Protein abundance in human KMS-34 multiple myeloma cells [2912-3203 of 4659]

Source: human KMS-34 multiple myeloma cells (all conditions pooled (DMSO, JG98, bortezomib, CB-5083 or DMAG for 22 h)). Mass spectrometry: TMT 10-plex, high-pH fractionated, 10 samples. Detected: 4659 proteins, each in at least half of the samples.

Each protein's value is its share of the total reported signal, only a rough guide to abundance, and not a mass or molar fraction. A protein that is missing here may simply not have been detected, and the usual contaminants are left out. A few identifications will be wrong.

| rank | gene name | name | abundance (ppm) |
| --- | --- | --- | --- |
| 2912 | DCK | Deoxycytidine kinase | 42 |
| 2913 | EXOSC7 | Exosome complex component RRP42 | 42 |
| 2914 | FCHO1 | F-BAR domain only protein 1 | 42 |
| 2915 | DHX8 | ATP-dependent RNA helicase DHX8 | 42 |
| 2916 | PPOX | Protoporphyrinogen oxidase | 41 |
| 2917 | WDR33 | pre-mRNA 3' end processing protein WDR33 | 41 |
| 2918 | EVI2B | Protein EVI2B | 41 |
| 2919 | NAGLU | Alpha-N-acetylglucosaminidase | 41 |
| 2920 | COPS8 | COP9 signalosome complex subunit 8 | 41 |
| 2921 | RALBP1 | RalA-binding protein 1 | 41 |
| 2922 | SLC38A10 | Solute carrier family 38 member 10 | 41 |
| 2923 | MRPS17 | Small ribosomal subunit protein uS17m | 41 |
| 2924 | CIAO2B | Cytosolic iron-sulfur assembly component 2B | 41 |
| 2925 | SNRPD1 | Small nuclear ribonucleoprotein Sm D1 | 41 |
| 2926 | RIOX2 | Ribosomal oxygenase 2 | 41 |
| 2927 | ERBIN | Erbin | 41 |
| 2928 | UBQLN2 | Ubiquilin-2 | 41 |
| 2929 | BLOC1S5 | Biogenesis of lysosome-related organelles complex 1 subunit 5 | 41 |
| 2930 | TBC1D10B | TBC1 domain family member 10B | 41 |
| 2931 | UBL4A | Ubiquitin-like protein 4A | 41 |
| 2932 | GNB1L | Guanine nucleotide-binding protein subunit beta-like protein 1 | 41 |
| 2933 | PPP1R18 | Phostensin | 41 |
| 2934 | MAPKAPK2 | MAP kinase-activated protein kinase 2 | 41 |
| 2935 | LMO7 | LIM domain only protein 7 | 41 |
| 2936 | RABGAP1L | Rab GTPase-activating protein 1-like | 41 |
| 2937 | POLE4 | DNA polymerase epsilon subunit 4 | 41 |
| 2938 | WDR82 | WD repeat-containing protein 82 | 41 |
| 2939 | HDDC2 | 5'-deoxynucleotidase HDDC2 | 41 |
| 2940 | SLMAP | Sarcolemmal membrane-associated protein | 41 |
| 2941 | TRAPPC2L | Trafficking protein particle complex subunit 2-like protein | 41 |
| 2942 | PRMT1 | Protein arginine N-methyltransferase 1 | 41 |
| 2943 | Q6ZSR9 | Uncharacterized protein FLJ45252 | 40 |
| 2944 | ATP2B1 | Plasma membrane calcium-transporting ATPase 1 | 40 |
| 2945 | STK3 | Serine/threonine-protein kinase 3 | 40 |
| 2946 | ARF4 | ADP-ribosylation factor 4 | 40 |
| 2947 | DMAC2 | Distal membrane-arm assembly complex protein 2 | 40 |
| 2948 | COPS6 | COP9 signalosome complex subunit 6 | 40 |
| 2949 | POLR1B | DNA-directed RNA polymerase I subunit RPA2 | 40 |
| 2950 | NDUFB11 | NADH dehydrogenase [ubiquinone] 1 beta subcomplex subunit 11, mitochondrial | 40 |
| 2951 | FTH1 | Ferritin heavy chain | 40 |
| 2952 | AP1M1 | AP-1 complex subunit mu-1 | 40 |
| 2953 | NPM3 | Nucleoplasmin-3 | 40 |
| 2954 | TUBB1 | Tubulin beta-1 chain | 40 |
| 2955 | NUP58 | Nucleoporin p58/p45 | 40 |
| 2956 | HOOK1 | Protein Hook homolog 1 | 40 |
| 2957 | GNL2 | Nucleolar GTP-binding protein 2 | 40 |
| 2958 | SCO2 | Protein SCO2 homolog, mitochondrial | 40 |
| 2959 | TFB1M | Dimethyladenosine transferase 1, mitochondrial | 40 |
| 2960 | HIRIP3 | HIRA-interacting protein 3 | 40 |
| 2961 | HAUS8 | HAUS augmin-like complex subunit 8 | 40 |
| 2962 | PDLIM5 | PDZ and LIM domain protein 5 | 39 |
| 2963 | NMI | N-myc-interactor | 39 |
| 2964 | VPS53 | Vacuolar protein sorting-associated protein 53 homolog | 39 |
| 2965 | ARF6 | ADP-ribosylation factor 6 | 39 |
| 2966 | DPM3 | Dolichol-phosphate mannosyltransferase subunit 3 | 39 |
| 2967 | BID | BH3-interacting domain death agonist | 39 |
| 2968 | PEX14 | Peroxisomal membrane protein PEX14 | 39 |
| 2969 | UBLCP1 | Ubiquitin-like domain-containing CTD phosphatase 1 | 39 |
| 2970 | TRIP10 | Cdc42-interacting protein 4 | 39 |
| 2971 | THEMIS2 | Protein THEMIS2 | 39 |
| 2972 | CWC27 | Spliceosome-associated protein CWC27 homolog | 39 |
| 2973 | MALT1 | Mucosa-associated lymphoid tissue lymphoma translocation protein 1 | 39 |
| 2974 | PDPK1/PDPK2P | 3-phosphoinositide-dependent protein kinase 1 | 39 |
| 2975 | ACTR10 | Actin-related protein 10 | 39 |
| 2976 | PAK1 | Serine/threonine-protein kinase PAK 1 | 39 |
| 2977 | SYAP1 | Synapse-associated protein 1 | 39 |
| 2978 | TSC22D3 | TSC22 domain family protein 3 | 39 |
| 2979 | GTF3C3 | General transcription factor 3C polypeptide 3 | 39 |
| 2980 | UNG | Uracil-DNA glycosylase | 39 |
| 2981 | NFYA | Nuclear transcription factor Y subunit alpha | 39 |
| 2982 | SIRT2 | NAD-dependent protein deacetylase sirtuin-2 | 39 |
| 2983 | MRPS25 | Small ribosomal subunit protein mS25 | 39 |
| 2984 | SHROOM3 | Protein Shroom3 | 39 |
| 2985 | DHX16 | Pre-mRNA-splicing factor ATP-dependent RNA helicase DHX16 | 39 |
| 2986 | TARS2 | Threonine--tRNA ligase, mitochondrial | 39 |
| 2987 | FMC1 | Protein FMC1 homolog | 39 |
| 2988 | PITPNA | Phosphatidylinositol transfer protein alpha isoform | 38 |
| 2989 | EIF4E2 | Eukaryotic translation initiation factor 4E type 2 | 38 |
| 2990 | SLC38A2 | Sodium-coupled neutral amino acid symporter 2 | 38 |
| 2991 | UBR7 | Putative E3 ubiquitin-protein ligase UBR7 | 38 |
| 2992 | ALDH1A2 | Retinal dehydrogenase 2 | 38 |
| 2993 | TRMT6 | tRNA (adenine(58)-N(1))-methyltransferase non-catalytic subunit TRM6 | 38 |
| 2994 | GPX4 | Phospholipid hydroperoxide glutathione peroxidase GPX4 | 38 |
| 2995 | VKORC1L1 | Vitamin K epoxide reductase complex subunit 1-like protein 1 | 38 |
| 2996 | CNOT7 | CCR4-NOT transcription complex subunit 7 | 38 |
| 2997 | ASL | Argininosuccinate lyase | 38 |
| 2998 | KGD4 | Alpha-ketoglutarate dehydrogenase component 4 | 38 |
| 2999 | POMP | Proteasome maturation protein | 38 |
| 3000 | LYPLAL1 | Lysophospholipase-like protein 1 | 38 |
| 3001 | NPTN | Neuroplastin | 38 |
| 3002 | GALNT1 | Polypeptide N-acetylgalactosaminyltransferase 1 | 38 |
| 3003 | SRCAP | Helicase SRCAP | 38 |
| 3004 | SMN1 | Survival motor neuron protein | 38 |
| 3005 | INHBE | Inhibin beta E chain | 38 |
| 3006 | POLR3A | DNA-directed RNA polymerase III subunit RPC1 | 38 |
| 3007 | XRCC4 | DNA repair protein XRCC4 | 38 |
| 3008 | ZNF888/ZNF468/ZNF765/… | Zinc finger protein 888 | 38 |
| 3009 | TIMM21 | Mitochondrial import inner membrane translocase subunit Tim21 | 38 |
| 3010 | MUL1 | Mitochondrial ubiquitin ligase activator of NFKB 1 | 38 |
| 3011 | MRPL33 | Large ribosomal subunit protein bL33m | 38 |
| 3012 | PPP1CC | Serine/threonine-protein phosphatase PP1-gamma catalytic subunit | 38 |
| 3013 | CD2AP | CD2-associated protein | 38 |
| 3014 | TXNDC9 | Thioredoxin domain-containing protein 9 | 37 |
| 3015 | ELP1 | Elongator complex protein 1 | 37 |
| 3016 | MIER1 | Mesoderm induction early response protein 1 | 37 |
| 3017 | ZKSCAN1 | Zinc finger protein with KRAB and SCAN domains 1 | 37 |
| 3018 | TCF25 | Ribosome quality control complex subunit TCF25 | 37 |
| 3019 | GPR108 | Protein GPR108 | 37 |
| 3020 | PPP1R8 | Nuclear inhibitor of protein phosphatase 1 | 37 |
| 3021 | CALCOCO1 | Calcium-binding and coiled-coil domain-containing protein 1 | 37 |
| 3022 | LRRCC1 | Leucine-rich repeat and coiled-coil domain-containing protein 1 | 37 |
| 3023 | CEBPB | CCAAT/enhancer-binding protein beta | 37 |
| 3024 | SNAPIN | SNARE-associated protein Snapin | 37 |
| 3025 | TSR2 | Pre-rRNA-processing protein TSR2 homolog | 37 |
| 3026 | SNX30 | Sorting nexin-30 | 37 |
| 3027 | IMP4 | U3 small nucleolar ribonucleoprotein protein IMP4 | 37 |
| 3028 | B3GAT3 | Galactosylgalactosylxylosylprotein 3-beta-glucuronosyltransferase 3 | 37 |
| 3029 | C11orf54 | Ester hydrolase C11orf54 | 37 |
| 3030 | CD70 | CD70 antigen | 37 |
| 3031 | ISOC1 | Isochorismatase domain-containing protein 1 | 37 |
| 3032 | EMC3 | ER membrane protein complex subunit 3 | 37 |
| 3033 | DDA1 | DET1- and DDB1-associated protein 1 | 37 |
| 3034 | SEC11A | Signal peptidase complex catalytic subunit SEC11A | 37 |
| 3035 | MTOR | Serine/threonine-protein kinase mTOR | 37 |
| 3036 | SFXN4 | Sideroflexin-4 | 37 |
| 3037 | CDC40 | Pre-mRNA-processing factor 17 | 37 |
| 3038 | MRPL28 | Large ribosomal subunit protein bL28m | 37 |
| 3039 | PHKB | Phosphorylase b kinase regulatory subunit beta | 37 |
| 3040 | ZNF148 | Zinc finger protein 148 | 37 |
| 3041 | CHD1 | Chromodomain-helicase-DNA-binding protein 1 | 37 |
| 3042 | ZW10 | Centromere/kinetochore protein zw10 homolog | 37 |
| 3043 | ZFAND6 | AN1-type zinc finger protein 6 | 37 |
| 3044 | TFB2M | Dimethyladenosine transferase 2, mitochondrial | 36 |
| 3045 | EIF2B5 | Translation initiation factor eIF2B subunit epsilon | 36 |
| 3046 | SUGP1 | SURP and G-patch domain-containing protein 1 | 36 |
| 3047 | TAF10 | Transcription initiation factor TFIID subunit 10 | 36 |
| 3048 | GLTP | Glycolipid transfer protein | 36 |
| 3049 | POLR1F | DNA-directed RNA polymerase I subunit RPA43 | 36 |
| 3050 | ARL3 | ADP-ribosylation factor-like protein 3 | 36 |
| 3051 | MRPL23 | Large ribosomal subunit protein uL23m | 36 |
| 3052 | AAGAB | Alpha- and gamma-adaptin-binding protein p34 | 36 |
| 3053 | SH3BGRL2 | SH3 domain-binding glutamic acid-rich-like protein 2 | 36 |
| 3054 | C2orf49 | Ashwin | 36 |
| 3055 | POLA1 | DNA polymerase alpha catalytic subunit | 36 |
| 3056 | SPOUT1 | 28S rRNA (uridine-N(3))-methyltransferase | 36 |
| 3057 | FMN1 | Formin-1 | 36 |
| 3058 | GMFB | Glia maturation factor beta | 36 |
| 3059 | MTHFS | 5-formyltetrahydrofolate cyclo-ligase | 36 |
| 3060 | MED15 | Mediator of RNA polymerase II transcription subunit 15 | 36 |
| 3061 | OGFOD2 | 2-oxoglutarate and iron-dependent oxygenase domain-containing protein 2 | 36 |
| 3062 | TNPO2 | Transportin-2 | 36 |
| 3063 | PYROXD1 | Pyridine nucleotide-disulfide oxidoreductase domain-containing protein 1 | 36 |
| 3064 | NDC80 | Kinetochore protein NDC80 homolog | 36 |
| 3065 | CTNNB1 | Catenin beta-1 | 36 |
| 3066 | PPIL4 | Peptidyl-prolyl cis-trans isomerase-like 4 | 36 |
| 3067 | LSM2 | U6 snRNA-associated Sm-like protein LSm2 | 36 |
| 3068 | TMX3 | Protein disulfide-isomerase TMX3 | 36 |
| 3069 | SLC39A7 | Zinc transporter SLC39A7 | 36 |
| 3070 | GOSR2 | Golgi SNAP receptor complex member 2 | 35 |
| 3071 | POLR3C | DNA-directed RNA polymerase III subunit RPC3 | 35 |
| 3072 | PWP1 | Periodic tryptophan protein 1 homolog | 35 |
| 3073 | LSM7 | U6 snRNA-associated Sm-like protein LSm7 | 35 |
| 3074 | SHCBP1 | SHC SH2 domain-binding protein 1 | 35 |
| 3075 | AKAP17A | A-kinase anchor protein 17A | 35 |
| 3076 | RRM1 | Ribonucleoside-diphosphate reductase large subunit | 35 |
| 3077 | WDR44 | WD repeat-containing protein 44 | 35 |
| 3078 | HTATIP2 | Protein HTATIP2 | 35 |
| 3079 | MKNK1 | MAP kinase-interacting serine/threonine-protein kinase 1 | 35 |
| 3080 | NFX1 | Transcriptional repressor NF-X1 | 35 |
| 3081 | MED17 | Mediator of RNA polymerase II transcription subunit 17 | 35 |
| 3082 | INTS3 | Integrator complex subunit 3 | 35 |
| 3083 | MRPL48 | Large ribosomal subunit protein mL48 | 35 |
| 3084 | MAPK3 | Mitogen-activated protein kinase 3 | 35 |
| 3085 | MGMT | Methylated-DNA--protein-cysteine methyltransferase | 35 |
| 3086 | NEDD4 | E3 ubiquitin-protein ligase NEDD4 | 35 |
| 3087 | MRPS30 | Large ribosomal subunit protein mL65 | 35 |
| 3088 | ARSA | Arylsulfatase A | 35 |
| 3089 | DAXX | Death domain-associated protein 6 | 35 |
| 3090 | WASHC3 | WASH complex subunit 3 | 35 |
| 3091 | LRWD1 | Leucine-rich repeat and WD repeat-containing protein 1 | 35 |
| 3092 | ZFP91 | E3 ubiquitin-protein ligase ZFP91 | 34 |
| 3093 | JAK1 | Tyrosine-protein kinase JAK1 | 34 |
| 3094 | VPS37A | Vacuolar protein sorting-associated protein 37A | 34 |
| 3095 | SPTY2D1 | Protein SPT2 homolog | 34 |
| 3096 | COX6A1 | Cytochrome c oxidase subunit 6A1, mitochondrial | 34 |
| 3097 | FLI1 | Friend leukemia integration 1 transcription factor | 34 |
| 3098 | UTS2 | Urotensin-2 | 34 |
| 3099 | MRPL57 | Large ribosomal subunit protein mL63 | 34 |
| 3100 | ARL8A | ADP-ribosylation factor-like protein 8A | 34 |
| 3101 | SUMO1 | Small ubiquitin-related modifier 1 | 34 |
| 3102 | GOLT1B | Vesicle transport protein GOT1B | 34 |
| 3103 | REPIN1 | DNA-binding protein REPIN1 | 34 |
| 3104 | FADD | FAS-associated death domain protein | 34 |
| 3105 | SLC38A5 | Sodium-coupled neutral amino acid transporter 5 | 34 |
| 3106 | UBE2Z | Ubiquitin-conjugating enzyme E2 Z | 34 |
| 3107 | TSNAX | Translin-associated protein X | 34 |
| 3108 | YTHDF1 | YTH domain-containing family protein 1 | 34 |
| 3109 | HECTD1 | E3 ubiquitin-protein ligase HECTD1 | 34 |
| 3110 | IGFLR1 | IGF-like family receptor 1 | 34 |
| 3111 | DUS1L | tRNA-dihydrouridine(16/17) synthase [NAD(P)(+)]-like | 34 |
| 3112 | CFAP298 | Cilia- and flagella-associated protein 298 | 34 |
| 3113 | SIRT5 | NAD-dependent protein deacylase sirtuin-5, mitochondrial | 34 |
| 3114 | RIOK2 | Serine/threonine-protein kinase RIO2 | 34 |
| 3115 | PCTP | Phosphatidylcholine transfer protein | 34 |
| 3116 | PAK4 | Serine/threonine-protein kinase PAK 4 | 34 |
| 3117 | SCML2 | Sex comb on midleg-like protein 2 | 34 |
| 3118 | PRPF38A | Pre-mRNA-splicing factor 38A | 34 |
| 3119 | TIMM17B | Mitochondrial import inner membrane translocase subunit Tim17-B | 33 |
| 3120 | QKI | KH domain-containing RNA-binding protein QKI | 33 |
| 3121 | FBLL1 | RNA 2'-O-methyltransferase FBLL1 | 33 |
| 3122 | DUS3L | tRNA-dihydrouridine(47) synthase [NAD(P)(+)]-like | 33 |
| 3123 | BUB1B | Mitotic checkpoint serine/threonine-protein kinase BUB1 beta | 33 |
| 3124 | RPF1 | Ribosome production factor 1 | 33 |
| 3125 | ATOX1 | Copper transport protein ATOX1 | 33 |
| 3126 | GCHFR | GTP cyclohydrolase 1 feedback regulatory protein | 33 |
| 3127 | MRPS12 | Small ribosomal subunit protein uS12m | 33 |
| 3128 | SIRT1 | NAD-dependent protein deacetylase sirtuin-1 | 33 |
| 3129 | CCZ1/CCZ1B | Vacuolar fusion protein CCZ1 homolog | 33 |
| 3130 | JUP | Junction plakoglobin | 33 |
| 3131 | ARHGEF12 | Rho guanine nucleotide exchange factor 12 | 33 |
| 3132 | NOP53 | Ribosome biogenesis protein NOP53 | 33 |
| 3133 | LLPH | Protein LLP homolog | 33 |
| 3134 | CRBN | Protein cereblon | 33 |
| 3135 | RXRB | Retinoic acid receptor RXR-beta | 33 |
| 3136 | CD53 | Leukocyte surface antigen CD53 | 33 |
| 3137 | OTUD5 | OTU domain-containing protein 5 | 33 |
| 3138 | TCIRG1 | V-type proton ATPase 116 kDa subunit a 3 | 33 |
| 3139 | SLC4A2 | Anion exchange protein 2 | 33 |
| 3140 | SLC25A1 | Tricarboxylate transport protein, mitochondrial | 33 |
| 3141 | FAM107B | Protein FAM107B | 33 |
| 3142 | RPUSD3 | Mitochondrial mRNA pseudouridine synthase RPUSD3 | 33 |
| 3143 | CDKN2A | Tumor suppressor ARF | 33 |
| 3144 | METTL13 | eEF1A lysine and N-terminal methyltransferase | 33 |
| 3145 | UBE2E2 | Ubiquitin-conjugating enzyme E2 E2 | 33 |
| 3146 | LHPP | Phospholysine phosphohistidine inorganic pyrophosphate phosphatase | 33 |
| 3147 | DDX19B | ATP-dependent RNA helicase DDX19B | 33 |
| 3148 | TAPBPL | Tapasin-related protein | 33 |
| 3149 | CLYBL | Citramalyl-CoA lyase, mitochondrial | 33 |
| 3150 | RNASEH2B | Ribonuclease H2 subunit B | 33 |
| 3151 | TMUB1 | Transmembrane and ubiquitin-like domain-containing protein 1 | 33 |
| 3152 | MSH3 | DNA mismatch repair protein Msh3 | 33 |
| 3153 | NECAP2 | Adaptin ear-binding coat-associated protein 2 | 33 |
| 3154 | TNKS/TNKS2 | Poly [ADP-ribose] polymerase tankyrase-1 | 33 |
| 3155 | CHTOP | Chromatin target of PRMT1 protein | 32 |
| 3156 | MRPL18 | Large ribosomal subunit protein uL18m | 32 |
| 3157 | UBE2Q1 | Ubiquitin-conjugating enzyme E2 Q1 | 32 |
| 3158 | STAG1 | Cohesin subunit SA-1 | 32 |
| 3159 | METTL3 | N(6)-adenosine-methyltransferase catalytic subunit METTL3 | 32 |
| 3160 | WASHC4 | WASH complex subunit 4 | 32 |
| 3161 | SCYL2 | SCY1-like protein 2 | 32 |
| 3162 | SP100 | Nuclear autoantigen Sp-100 | 32 |
| 3163 | REEP5 | Receptor expression-enhancing protein 5 | 32 |
| 3164 | PCF11 | Pre-mRNA cleavage complex 2 protein Pcf11 | 32 |
| 3165 | DLG1 | Disks large homolog 1 | 32 |
| 3166 | EARS2 | Nondiscriminating glutamyl-tRNA synthetase EARS2, mitochondrial | 32 |
| 3167 | P4HTM | Transmembrane prolyl 4-hydroxylase | 32 |
| 3168 | MED10 | Mediator of RNA polymerase II transcription subunit 10 | 32 |
| 3169 | TRAF2 | TNF receptor-associated factor 2 | 32 |
| 3170 | CEP170 | Centrosomal protein of 170 kDa | 32 |
| 3171 | ARFRP1 | ADP-ribosylation factor-related protein 1 | 32 |
| 3172 | URI1 | Unconventional prefoldin RPB5 interactor 1 | 32 |
| 3173 | CCNDBP1 | Cyclin-D1-binding protein 1 | 32 |
| 3174 | OPA3 | Optic atrophy 3 protein | 32 |
| 3175 | MAEA | E3 ubiquitin-protein transferase MAEA | 32 |
| 3176 | PCCA | Propionyl-CoA carboxylase alpha chain, mitochondrial | 32 |
| 3177 | CIAO2A | Cytosolic iron-sulfur assembly component 2A | 32 |
| 3178 | MCU | Calcium uniporter protein, mitochondrial | 32 |
| 3179 | PRDM1 | PR domain zinc finger protein 1 | 32 |
| 3180 | CDK5 | Cyclin-dependent kinase 5 | 32 |
| 3181 | CHD2 | Chromodomain-helicase-DNA-binding protein 2 | 32 |
| 3182 | UBE2G2 | Ubiquitin-conjugating enzyme E2 G2 | 32 |
| 3183 | LRSAM1 | E3 ubiquitin-protein ligase LRSAM1 | 32 |
| 3184 | SPIN1 | Spindlin-1 | 32 |
| 3185 | UIMC1 | BRCA1-A complex subunit RAP80 | 32 |
| 3186 | SYNGR2 | Synaptogyrin-2 | 31 |
| 3187 | MGST3 | Glutathione S-transferase 3, mitochondrial | 31 |
| 3188 | AATF | Protein AATF | 31 |
| 3189 | CCDC43 | Coiled-coil domain-containing protein 43 | 31 |
| 3190 | ABAT | 4-aminobutyrate aminotransferase, mitochondrial | 31 |
| 3191 | GRN | Progranulin | 31 |
| 3192 | EIPR1 | EARP and GARP complex-interacting protein 1 | 31 |
| 3193 | IFI35 | Interferon-induced 35 kDa protein | 31 |
| 3194 | ARF5 | ADP-ribosylation factor 5 | 31 |
| 3195 | EXOSC9 | Exosome complex component RRP45 | 31 |
| 3196 | SURF4 | Surfeit locus protein 4 | 31 |
| 3197 | MTPAP | Poly(A) RNA polymerase, mitochondrial | 31 |
| 3198 | TBRG4 | FAST kinase domain-containing protein 4 | 31 |
| 3199 | ATP6AP2 | Renin receptor | 31 |
| 3200 | UBALD2 | UBA-like domain-containing protein 2 | 31 |
| 3201 | GEMIN6 | Gem-associated protein 6 | 31 |
| 3202 | WIZ | Protein Wiz | 31 |
| 3203 | SLC33A1 | Acetyl-coenzyme A transporter 1 | 31 |